Rag1 (V(D)J recombination-activating protein 1) in Mus musculus

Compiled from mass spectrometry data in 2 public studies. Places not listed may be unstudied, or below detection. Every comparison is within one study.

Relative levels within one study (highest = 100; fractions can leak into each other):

  lung 100, spleen 29

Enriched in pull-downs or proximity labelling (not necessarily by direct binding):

  astrocyte TurboID endfoot pull-down vs tdTomato control pull-down, both PBS-injected [streptavidin pull-downs of biotinylated proteins from isolated cortical blood vessels of adult mice with astrocyte-specific AAV expression]: quantified only in TurboID PBS (n=3)

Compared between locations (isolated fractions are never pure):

  lung vs kidney [Mus musculus]: quantified only in lung (n=3)
  thymus vs spleen [Mus musculus]: quantified only in spleen (n=3)